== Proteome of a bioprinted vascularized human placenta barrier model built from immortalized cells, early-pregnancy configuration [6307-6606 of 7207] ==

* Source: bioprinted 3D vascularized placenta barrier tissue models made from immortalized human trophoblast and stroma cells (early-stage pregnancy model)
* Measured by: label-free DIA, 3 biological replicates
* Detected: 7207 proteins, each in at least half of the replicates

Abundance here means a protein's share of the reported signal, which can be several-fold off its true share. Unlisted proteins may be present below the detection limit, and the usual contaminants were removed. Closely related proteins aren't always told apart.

6307. CAMKK2 (Calcium/calmodulin-dependent protein kinase kinase 2)  1.8 ppm
6308. POLB (DNA polymerase beta)  1.8 ppm
6309. ITGA11 (Integrin alpha-11)  1.8 ppm
6310. PACC1 (Proton-activated chloride channel)  1.8 ppm
6311. PHIP (PH-interacting protein)  1.8 ppm
6312. PROM2 (Prominin-2)  1.8 ppm
6313. WASHC3 (WASH complex subunit 3)  1.8 ppm
6314. COPZ2 (Coatomer subunit zeta-2)  1.8 ppm
6315. MINDY1 (Ubiquitin carboxyl-terminal hydrolase MINDY-1)  1.8 ppm
6316. TMEM51 (Transmembrane protein 51)  1.8 ppm
6317. CCDC43 (Coiled-coil domain-containing protein 43)  1.8 ppm
6318. DCAF13 (DDB1- and CUL4-associated factor 13)  1.8 ppm
6319. FER (Tyrosine-protein kinase Fer)  1.8 ppm
6320. TTC28 (Tetratricopeptide repeat protein 28)  1.8 ppm
6321. SORBS1 (Sorbin and SH3 domain-containing protein 1)  1.8 ppm
6322. ACTB (Actin, cytoplasmic 1)  1.8 ppm
6323. NDUFAF6 (NADH dehydrogenase (ubiquinone) complex I, assembly factor 6)  1.8 ppm
6324. NSMAF (Protein FAN)  1.8 ppm
6325. NCOR2 (Nuclear receptor corepressor 2)  1.8 ppm
6326. RBP7 (Retinoid-binding protein 7)  1.8 ppm
6327. CTAGE9 (cTAGE family member 9)  1.8 ppm
6328. IL33 (Interleukin-33)  1.8 ppm
6329. TBC1D1 (TBC1 domain family member 1)  1.8 ppm
6330. PARS2 (Probable proline--tRNA ligase, mitochondrial)  1.8 ppm
6331. UBFD1 (Ubiquitin domain-containing protein UBFD1)  1.8 ppm
6332. C19orf12 (Protein C19orf12)  1.8 ppm
6333. UBE2Q2 (Ubiquitin-conjugating enzyme E2 Q2)  1.8 ppm
6334. BCL2L2 (Bcl-2-like protein 2)  1.7 ppm, found in 2 of 3
6335. ZBTB21 (Zinc finger and BTB domain-containing protein 21)  1.7 ppm
6336. DPY19L3 (Protein C-mannosyl-transferase DPY19L3)  1.7 ppm
6337. MOCOS (Molybdenum cofactor sulfurase)  1.7 ppm
6338. GSE1 (Genetic suppressor element 1)  1.7 ppm, found in 2 of 3
6339. MIEF1 (Mitochondrial dynamics protein MIEF1)  1.7 ppm
6340. ALKBH4 (Alpha-ketoglutarate-dependent dioxygenase alkB homolog 4)  1.7 ppm
6341. SESN2 (Sestrin-2)  1.7 ppm
6342. URB1 (Nucleolar pre-ribosomal-associated protein 1)  1.7 ppm
6343. GIMAP2 (GTPase IMAP family member 2)  1.7 ppm
6344. FAIM (Fas apoptotic inhibitory molecule 1)  1.7 ppm
6345. AP5M1 (AP-5 complex subunit mu-1)  1.7 ppm
6346. POLRMT (DNA-directed RNA polymerase, mitochondrial)  1.7 ppm
6347. DHRS2 (Dehydrogenase/reductase SDR family member 2, mitochondrial)  1.7 ppm
6348. HSBP1 (Heat shock factor-binding protein 1)  1.7 ppm
6349. GP2 (Pancreatic secretory granule membrane major glycoprotein GP2)  1.7 ppm
6350. RHBDD3 (Rhomboid domain-containing protein 3)  1.7 ppm
6351. MMP19 (Matrix metalloproteinase-19)  1.7 ppm
6352. URB2 (Unhealthy ribosome biogenesis protein 2 homolog)  1.7 ppm
6353. EP300 (Histone acetyltransferase p300)  1.7 ppm
6354. FBXO42 (F-box only protein 42)  1.7 ppm
6355. RHBDD1 (Rhomboid-related protein 4)  1.7 ppm
6356. RIOX1 (Ribosomal oxygenase 1)  1.7 ppm
6357. UBE2V2 (Ubiquitin-conjugating enzyme E2 variant 2)  1.7 ppm
6358. SRGAP1 (SLIT-ROBO Rho GTPase-activating protein 1)  1.7 ppm
6359. ADAMTS2 (A disintegrin and metalloproteinase with thrombospondin motifs 2)  1.7 ppm
6360. SCARA3 (Scavenger receptor class A member 3)  1.7 ppm, found in 2 of 3
6361. PSMG4 (Proteasome assembly chaperone 4)  1.7 ppm
6362. CXXC1 (CXXC-type zinc finger protein 1)  1.7 ppm
6363. C7orf25 (UPF0415 protein C7orf25)  1.7 ppm
6364. A4GALT (Lactosylceramide 4-alpha-galactosyltransferase)  1.7 ppm, found in 2 of 3
6365. CELSR2 (Cadherin EGF LAG seven-pass G-type receptor 2)  1.7 ppm
6366. PCSK6 (Proprotein convertase subtilisin/kexin type 6)  1.7 ppm
6367. SGTB (Small glutamine-rich tetratricopeptide repeat-containing protein beta)  1.7 ppm
6368. CLCN5 (H(+)/Cl(-) exchange transporter 5)  1.7 ppm
6369. NDUFA7 (NADH dehydrogenase [ubiquinone] 1 alpha subcomplex subunit 7)  1.7 ppm
6370. PHETA2 (Sesquipedalian-2)  1.7 ppm
6371. CASTOR2 (Cytosolic arginine sensor for mTORC1 subunit 2)  1.7 ppm, found in 2 of 3
6372. PROSER2 (Proline and serine-rich protein 2)  1.7 ppm
6373. NFIB (Nuclear factor 1 B-type)  1.7 ppm
6374. WDR83 (WD repeat domain-containing protein 83)  1.7 ppm
6375. TXNDC11 (Thioredoxin domain-containing protein 11)  1.7 ppm
6376. VEPH1 (Ventricular zone-expressed PH domain-containing protein homolog 1)  1.7 ppm
6377. NBEA (Neurobeachin)  1.6 ppm
6378. AAMDC (Mth938 domain-containing protein)  1.6 ppm
6379. ESRRA (Steroid hormone receptor ERR1)  1.6 ppm
6380. ATF6 (Cyclic AMP-dependent transcription factor ATF-6 alpha)  1.6 ppm
6381. DENND6A (Protein DENND6A)  1.6 ppm
6382. TEK (Angiopoietin-1 receptor)  1.6 ppm
6383. DAP (Death-associated protein 1)  1.6 ppm, found in 2 of 3
6384. TANGO6 (Transport and Golgi organization protein 6 homolog)  1.6 ppm
6385. STYX (Serine/threonine/tyrosine-interacting protein)  1.6 ppm
6386. BLTP3B (Bridge-like lipid transfer protein family member 3B)  1.6 ppm
6387. ITIH5 (Inter-alpha-trypsin inhibitor heavy chain H5)  1.6 ppm
6388. NFKBIA (NF-kappa-B inhibitor alpha)  1.6 ppm
6389. NEK1 (Serine/threonine-protein kinase Nek1)  1.6 ppm
6390. DEPDC5 (GATOR1 complex protein DEPDC5)  1.6 ppm
6391. IRS2 (Insulin receptor substrate 2)  1.6 ppm
6392. C8orf82 (UPF0598 protein C8orf82)  1.6 ppm
6393. TUBB8B (Tubulin beta 8B)  1.6 ppm
6394. KIF16B (Kinesin-like protein KIF16B)  1.6 ppm, found in 2 of 3
6395. TMCO3 (Transmembrane and coiled-coil domain-containing protein 3)  1.6 ppm
6396. SLC2A13 (Proton myo-inositol cotransporter)  1.6 ppm
6397. KIAA0513 (Uncharacterized protein KIAA0513)  1.6 ppm
6398. FLI1 (Friend leukemia integration 1 transcription factor)  1.6 ppm
6399. PAK6 (Serine/threonine-protein kinase PAK 6)  1.6 ppm
6400. SCARF1 (Scavenger receptor class F member 1)  1.6 ppm
6401. PPIF (Peptidyl-prolyl cis-trans isomerase F, mitochondrial)  1.6 ppm
6402. CDK13 (Cyclin-dependent kinase 13)  1.6 ppm
6403. DENND5A (DENN domain-containing protein 5A)  1.6 ppm
6404. ELF1 (ETS-related transcription factor Elf-1)  1.6 ppm
6405. GLT8D2 (Glycosyltransferase 8 domain-containing protein 2)  1.6 ppm
6406. TMEM9B (Transmembrane protein 9B)  1.6 ppm
6407. KRIT1 (Krev interaction trapped protein 1)  1.6 ppm
6408. PXYLP1 (2-phosphoxylose phosphatase 1)  1.6 ppm
6409. ABLIM3 (Actin-binding LIM protein 3)  1.6 ppm
6410. ATP1A4 (Sodium/potassium-transporting ATPase subunit alpha-4)  1.6 ppm
6411. TONSL (Tonsoku-like protein)  1.6 ppm
6412. STARD3 (StAR-related lipid transfer protein 3)  1.6 ppm
6413. MAGEA10 (Melanoma-associated antigen 10)  1.6 ppm
6414. ISCA1 (Iron-sulfur cluster assembly 1 homolog, mitochondrial)  1.6 ppm
6415. PRMT6 (Protein arginine N-methyltransferase 6)  1.6 ppm
6416. PKIG (cAMP-dependent protein kinase inhibitor gamma)  1.6 ppm
6417. ETNK1 (Ethanolamine kinase 1)  1.6 ppm
6418. SNRPC (U1 small nuclear ribonucleoprotein C)  1.6 ppm, found in 2 of 3
6419. SLC25A36 (Solute carrier family 25 member 36)  1.6 ppm
6420. AKR1C2 (Aldo-keto reductase family 1 member C2)  1.6 ppm
6421. FERMT1 (Fermitin family homolog 1)  1.6 ppm
6422. SLC25A32 (Solute carrier family 25 member 32)  1.6 ppm
6423. CD58 (Lymphocyte function-associated antigen 3)  1.6 ppm
6424. MDK (Midkine)  1.6 ppm
6425. TRMT61B (tRNA (adenine(58)-N(1))-methyltransferase, mitochondrial)  1.6 ppm
6426. PTAR1 (Protein prenyltransferase alpha subunit repeat-containing protein 1)  1.6 ppm
6427. MAPK8IP3 (C-Jun-amino-terminal kinase-interacting protein 3)  1.6 ppm
6428. CGGBP1 (CGG triplet repeat-binding protein 1)  1.6 ppm
6429. MGA (MAX gene-associated protein)  1.5 ppm
6430. TRIM44 (Tripartite motif-containing protein 44)  1.5 ppm
6431. UNK (RING finger protein unkempt homolog)  1.5 ppm
6432. GINM1 (Glycoprotein integral membrane protein 1)  1.5 ppm
6433. ARHGEF17 (Rho guanine nucleotide exchange factor 17)  1.5 ppm
6434. EAPP (E2F-associated phosphoprotein)  1.5 ppm
6435. C3orf38 (Uncharacterized protein C3orf38)  1.5 ppm, found in 2 of 3
6436. MBTPS2 (Membrane-bound transcription factor site-2 protease)  1.5 ppm, found in 2 of 3
6437. PPP1R2 (Protein phosphatase inhibitor 2)  1.5 ppm
6438. TREX1 (Three-prime repair exonuclease 1)  1.5 ppm
6439. HSD3B2 (3 beta-hydroxysteroid dehydrogenase/Delta 5-->4-isomerase type 2)  1.5 ppm
6440. AP3S2 (AP-3 complex subunit sigma-2)  1.5 ppm
6441. CENPV (Centromere protein V)  1.5 ppm
6442. LRRC58 (Leucine-rich repeat-containing protein 58)  1.5 ppm
6443. SEC22A (Vesicle-trafficking protein SEC22a)  1.5 ppm
6444. HSD11B2 (11-beta-hydroxysteroid dehydrogenase type 2)  1.5 ppm
6445. UBE3B (Ubiquitin-protein ligase E3B)  1.5 ppm
6446. KLHDC3 (Kelch domain-containing protein 3)  1.5 ppm
6447. SLC25A35 (Solute carrier family 25 member 35)  1.5 ppm
6448. RRN3 (RNA polymerase I-specific transcription initiation factor RRN3)  1.5 ppm
6449. GPATCH4 (G patch domain-containing protein 4)  1.5 ppm
6450. IQSEC1 (IQ motif and SEC7 domain-containing protein 1)  1.5 ppm
6451. SARM1 (NAD(+) hydrolase SARM1)  1.5 ppm
6452. BUD13 (BUD13 homolog)  1.5 ppm
6453. ARHGEF15 (Rho guanine nucleotide exchange factor 15)  1.5 ppm
6454. TSR2 (Pre-rRNA-processing protein TSR2 homolog)  1.5 ppm
6455. FRMD4A (FERM domain-containing protein 4A)  1.5 ppm
6456. SNAPIN (SNARE-associated protein Snapin)  1.5 ppm
6457. ENTPD5 (Nucleoside diphosphate phosphatase ENTPD5)  1.5 ppm
6458. KIAA1549 (UPF0606 protein KIAA1549)  1.5 ppm
6459. RBPMS (RNA-binding protein with multiple splicing)  1.5 ppm
6460. RAB11FIP4 (Rab11 family-interacting protein 4)  1.5 ppm
6461. OLR1 (Oxidized low-density lipoprotein receptor 1)  1.5 ppm
6462. TFAP2A (Transcription factor AP-2-alpha)  1.5 ppm
6463. NUP58 (Nucleoporin p58/p45)  1.5 ppm, found in 2 of 3
6464. SLC25A14 (Brain mitochondrial carrier protein 1)  1.5 ppm, found in 2 of 3
6465. XPR1 (Solute carrier family 53 member 1)  1.5 ppm
6466. ENGASE (Cytosolic endo-beta-N-acetylglucosaminidase)  1.5 ppm
6467. STXBP4 (Syntaxin-binding protein 4)  1.5 ppm
6468. MRPL41 (Large ribosomal subunit protein mL41)  1.5 ppm
6469. RNF10 (E3 ubiquitin-protein ligase RNF10)  1.5 ppm
6470. FCF1 (rRNA-processing protein FCF1 homolog)  1.5 ppm, found in 2 of 3
6471. ATG4C (Cysteine protease ATG4C)  1.5 ppm
6472. DDX60L (Probable ATP-dependent RNA helicase DDX60-like)  1.5 ppm
6473. JAG2 (Protein jagged-2)  1.5 ppm
6474. SULT1B1 (Sulfotransferase 1B1)  1.5 ppm
6475. MGAT4A (Alpha-1,3-mannosyl-glycoprotein 4-beta-N-acetylglucosaminyltransferase A)  1.5 ppm
6476. SCAI (Protein SCAI)  1.5 ppm
6477. SLC26A11 (Sodium-independent sulfate anion transporter)  1.5 ppm
6478. DIP2C (Disco-interacting protein 2 homolog C)  1.5 ppm
6479. CASKIN2 (Caskin-2)  1.4 ppm
6480. VSIR (V-type immunoglobulin domain-containing suppressor of T-cell activation)  1.4 ppm, found in 2 of 3
6481. RHBDF1 (Inactive rhomboid protein 1)  1.4 ppm
6482. SLC25A44 (Solute carrier family 25 member 44)  1.4 ppm
6483. KATNAL1 (Katanin p60 ATPase-containing subunit A-like 1)  1.4 ppm
6484. TBC1D22B (TBC1 domain family member 22B)  1.4 ppm
6485. POT1 (Protection of telomeres protein 1)  1.4 ppm
6486. PIN4 (Peptidyl-prolyl cis-trans isomerase NIMA-interacting 4)  1.4 ppm
6487. SLC7A6OS (Probable RNA polymerase II nuclear localization protein SLC7A6OS)  1.4 ppm
6488. RBM45 (RNA-binding protein 45)  1.4 ppm
6489. GORASP1 (Golgi reassembly-stacking protein 1)  1.4 ppm
6490. SMNDC1 (Survival of motor neuron-related-splicing factor 30)  1.4 ppm, found in 2 of 3
6491. NFATC2IP (NFATC2-interacting protein)  1.4 ppm
6492. DDX19B (ATP-dependent RNA helicase DDX19B)  1.4 ppm
6493. BMP2K (BMP-2-inducible protein kinase)  1.4 ppm
6494. PPFIBP2 (Liprin-beta-2)  1.4 ppm
6495. IL1R1 (Interleukin-1 receptor type 1)  1.4 ppm
6496. APBA2 (Amyloid-beta A4 precursor protein-binding family A member 2)  1.4 ppm
6497. ADAT3 (Probable inactive tRNA-specific adenosine deaminase-like protein 3)  1.4 ppm
6498. MEX3D (RNA-binding protein MEX3D)  1.4 ppm
6499. SLC49A4 (Solute carrier family 49 member 4)  1.4 ppm
6500. HDDC3 (Guanosine-3',5'-bis(diphosphate) 3'-pyrophosphohydrolase MESH1)  1.4 ppm
6501. USP33 (Ubiquitin carboxyl-terminal hydrolase 33)  1.4 ppm
6502. NTN4 (Netrin-4)  1.4 ppm
6503. MRPS12 (Small ribosomal subunit protein uS12m)  1.4 ppm
6504. USP38 (Ubiquitin carboxyl-terminal hydrolase 38)  1.4 ppm, found in 2 of 3
6505. STAG3 (Cohesin subunit SA-3)  1.4 ppm
6506. PDE4D (3',5'-cyclic-AMP phosphodiesterase 4D)  1.4 ppm
6507. SCAF1 (Splicing factor, arginine/serine-rich 19)  1.4 ppm
6508. CETN2 (Centrin-2)  1.4 ppm, found in 2 of 3
6509. TMEM102 (Transmembrane protein 102)  1.4 ppm
6510. SLC27A2 (Long-chain fatty acid transport protein 2)  1.4 ppm
6511. LOXL1 (Lysyl oxidase homolog 1)  1.4 ppm
6512. TANK (TRAF family member-associated NF-kappa-B activator)  1.4 ppm
6513. PPP1R37 (Protein phosphatase 1 regulatory subunit 37)  1.4 ppm
6514. MRPL49 (Large ribosomal subunit protein mL49)  1.4 ppm
6515. FIRRM (FIGNL1-interacting regulator of recombination and mitosis)  1.4 ppm
6516. STRADA (STE20-related kinase adapter protein alpha)  1.4 ppm, found in 2 of 3
6517. F8A1 (40-kDa huntingtin-associated protein)  1.4 ppm
6518. NUDT12 (NAD-capped RNA hydrolase NUDT12)  1.4 ppm
6519. ASF1B (Histone chaperone ASF1B)  1.4 ppm
6520. HSPB8 (Heat shock protein beta-8)  1.4 ppm, found in 2 of 3
6521. TMEM161A (Transmembrane protein 161A)  1.4 ppm, found in 2 of 3
6522. ING1 (Inhibitor of growth protein 1)  1.4 ppm, found in 2 of 3
6523. ZNHIT6 (Box C/D snoRNA protein 1)  1.4 ppm
6524. CFAP298 (Cilia- and flagella-associated protein 298)  1.3 ppm
6525. ORMDL3 (ORM1-like protein 3)  1.3 ppm, found in 2 of 3
6526. NCOA3 (Nuclear receptor coactivator 3)  1.3 ppm
6527. MAP1LC3A (Microtubule-associated protein 1 light chain 3 alpha)  1.3 ppm
6528. SLC29A2 (Equilibrative nucleoside transporter 2)  1.3 ppm
6529. AIFM2 (Ferroptosis suppressor protein 1)  1.3 ppm, found in 2 of 3
6530. MRPL53 (Large ribosomal subunit protein mL53)  1.3 ppm, found in 2 of 3
6531. KDM6A (Lysine-specific demethylase 6A)  1.3 ppm
6532. NECAP1 (Adaptin ear-binding coat-associated protein 1)  1.3 ppm
6533. SMARCAL1 (SWI/SNF-related matrix-associated actin-dependent regulator of chromatin subfamily A-like protein 1)  1.3 ppm
6534. LAMTOR5 (Ragulator complex protein LAMTOR5)  1.3 ppm, found in 2 of 3
6535. KCTD21 (BTB/POZ domain-containing protein KCTD21)  1.3 ppm
6536. SLC25A29 (Mitochondrial basic amino acids transporter)  1.3 ppm
6537. TSC22D1 (TSC22 domain family protein 1)  1.3 ppm, found in 2 of 3
6538. HERPUD1 (Homocysteine-responsive endoplasmic reticulum-resident ubiquitin-like domain member 1 protein)  1.3 ppm
6539. RNASET2 (Ribonuclease T2)  1.3 ppm, found in 2 of 3
6540. DHRSX (Polyprenol dehydrogenase)  1.3 ppm
6541. SRA1 (Steroid receptor RNA activator 1)  1.3 ppm
6542. CCDC117 (Coiled-coil domain-containing protein 117)  1.3 ppm
6543. PCF11 (Pre-mRNA cleavage complex 2 protein Pcf11)  1.3 ppm
6544. APOBEC3C (DNA dC->dU-editing enzyme APOBEC-3C)  1.3 ppm
6545. SLC9A7 (Sodium/hydrogen exchanger 7)  1.3 ppm
6546. OMA1 (Metalloendopeptidase OMA1, mitochondrial)  1.3 ppm
6547. COQ8A (Atypical kinase COQ8A, mitochondrial)  1.3 ppm
6548. ADPRH (ADP-ribosylhydrolase ARH1)  1.3 ppm
6549. ANKIB1 (Ankyrin repeat and IBR domain-containing protein 1)  1.3 ppm
6550. FANCG (Fanconi anemia group G protein)  1.3 ppm
6551. TOR3A (Torsin-3A)  1.3 ppm
6552. FHIP1A (FHF complex subunit HOOK-interacting protein 1A)  1.3 ppm
6553. NEFL (Neurofilament light polypeptide)  1.3 ppm, found in 2 of 3
6554. PLCL1 (Inactive phospholipase C-like protein 1)  1.3 ppm
6555. GNG2 (Guanine nucleotide-binding protein G(I)/G(S)/G(O) subunit gamma-2)  1.3 ppm
6556. BTBD1 (BTB/POZ domain-containing protein 1)  1.3 ppm, found in 2 of 3
6557. TRAFD1 (TRAF-type zinc finger domain-containing protein 1)  1.3 ppm
6558. FAM3A (Protein FAM3A)  1.3 ppm
6559. RNF141 (RING finger protein 141)  1.3 ppm
6560. TOPBP1 (DNA topoisomerase 2-binding protein 1)  1.3 ppm
6561. MTUS1 (Microtubule-associated tumor suppressor 1)  1.3 ppm
6562. KGD4 (Alpha-ketoglutarate dehydrogenase component 4)  1.3 ppm, found in 2 of 3
6563. DHX35 (Probable ATP-dependent RNA helicase DHX35)  1.3 ppm
6564. PRR11 (Proline-rich protein 11)  1.3 ppm
6565. SARG (Specifically androgen-regulated gene protein)  1.3 ppm, found in 2 of 3
6566. CFDP1 (Craniofacial development protein 1)  1.3 ppm
6567. CCN4 (CCN family member 4)  1.2 ppm
6568. OLFML3 (Olfactomedin-like protein 3)  1.2 ppm
6569. SEZ6L2 (Seizure 6-like protein 2)  1.2 ppm
6570. Mgu (Uroporphyrinogen-III synthase)  1.2 ppm
6571. CD69 (Early activation antigen CD69)  1.2 ppm
6572. PXMP4 (Peroxisomal membrane protein 4)  1.2 ppm
6573. TFAP2D (Transcription factor AP-2-delta)  1.2 ppm
6574. KLHL7 (Kelch-like protein 7)  1.2 ppm
6575. FAM83B (Protein FAM83B)  1.2 ppm
6576. CDK16 (Cyclin-dependent kinase 16)  1.2 ppm, found in 2 of 3
6577. RPL22L1 (Ribosomal protein eL22-like)  1.2 ppm
6578. RGS3 (Regulator of G-protein signaling 3)  1.2 ppm
6579. PDF (Peptide deformylase, mitochondrial)  1.2 ppm
6580. RAC3 (Ras-related C3 botulinum toxin substrate 3)  1.2 ppm, found in 2 of 3
6581. CCDC85C (Coiled-coil domain-containing protein 85C)  1.2 ppm
6582. DNM1 (Dynamin-1)  1.2 ppm
6583. SLC4A10 (Sodium-driven chloride bicarbonate exchanger)  1.2 ppm
6584. CIB1 (Calcium and integrin-binding protein 1)  1.2 ppm
6585. MCM3AP (Germinal-center associated nuclear protein)  1.2 ppm
6586. ARHGEF37 (Rho guanine nucleotide exchange factor 37)  1.2 ppm
6587. WDR62 (WD repeat-containing protein 62)  1.2 ppm
6588. TUFT1 (Tuftelin)  1.2 ppm
6589. SLC23A2 (Solute carrier family 23 member 2)  1.2 ppm
6590. ERO1B (ERO1-like protein beta)  1.2 ppm
6591. IFI44 (Interferon-induced protein 44)  1.2 ppm
6592. PRKCE (Protein kinase C epsilon type)  1.2 ppm
6593. H2AC4 (Histone H2A type 1-B/E)  1.2 ppm, found in 2 of 3
6594. DVL1 (Segment polarity protein dishevelled homolog DVL-1)  1.2 ppm
6595. FXN (Frataxin, mitochondrial)  1.2 ppm, found in 2 of 3
6596. CHIC2 (Cysteine-rich hydrophobic domain-containing protein 2)  1.2 ppm, found in 2 of 3
6597. FIGNL1 (Fidgetin-like protein 1)  1.2 ppm
6598. GPN2 (GPN-loop GTPase 2)  1.2 ppm
6599. CCDC9 (Coiled-coil domain-containing protein 9)  1.2 ppm
6600. CPM (Carboxypeptidase M)  1.2 ppm
6601. MOSPD1 (Motile sperm domain-containing protein 1)  1.2 ppm, found in 2 of 3
6602. YEATS2 (YEATS domain-containing protein 2)  1.2 ppm
6603. CNST (Consortin)  1.2 ppm
6604. SEMA3F (Semaphorin-3F)  1.2 ppm
6605. NFRKB (Nuclear factor related to kappa-B-binding protein)  1.2 ppm
6606. MPHOSPH8 (M-phase phosphoprotein 8)  1.2 ppm, found in 2 of 3